## gnl Gluconolactonase in Zymomonas mobilis

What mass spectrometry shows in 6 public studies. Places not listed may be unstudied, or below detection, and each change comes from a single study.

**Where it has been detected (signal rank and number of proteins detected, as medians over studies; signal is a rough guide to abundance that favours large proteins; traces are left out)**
* cultured cells; #140 of 1500 (6 studies, 75 to 170)

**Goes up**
* lignocellulose-derived inhibitors vs none, mid-glucose phase [xylose-utilizing Zymomonas mobilis 2032 cells fermenting synthetic hydrolysate]: 1.7-fold (n=3)
* cellobiose-adapted growth vs glucose growth [cell pellets of Zymomonas mobilis ZM4 expressing Caulobacter crescentus glycosyl hydrolase GH3]: 2.8-fold (n=3)
* sucrose-adapted growth vs glucose growth [cell pellets of Zymomonas mobilis ZM4 expressing Caulobacter crescentus glycosyl hydrolase GH3]: 2.2-fold (n=3)
* 25% hydrolysate vs minimal medium [Zymomonas mobilis ZM4 cultures grown anaerobically]: 1.6-fold (n=3)
* 50% hydrolysate vs minimal medium [Zymomonas mobilis ZM4 cultures grown anaerobically]: 1.6-fold (n=3)
* 100% hydrolysate vs minimal medium [Zymomonas mobilis ZM4 cultures grown anaerobically]: 2.6-fold (n=3)

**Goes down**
* aerobic vs anaerobic growth, rich medium, growth phase [Zymomonas mobilis ZM4 cells grown in rich medium with glucose]: 4-fold (n=3)
* aerobic vs anaerobic growth, rich medium, stationary phase [Zymomonas mobilis ZM4 cells grown in rich medium with glucose]: 4.3-fold (n=3)